Eukaryotic translation initiation factor 3 subunit I (EIF3I) in Canis lupus [F1PPR0]

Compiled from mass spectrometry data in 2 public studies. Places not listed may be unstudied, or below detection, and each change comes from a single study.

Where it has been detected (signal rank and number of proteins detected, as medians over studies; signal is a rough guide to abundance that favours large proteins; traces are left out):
  SI-6 cells (Canis lupus familiaris with Influenza A virus) — rank 320 of 1300 (1 study)
  MDCK cells (Canis lupus familiaris with Influenza A virus) — rank 340 of 1300 (1 study)
  endothelial colony-forming cells — rank 1900 of 7200 (1 study)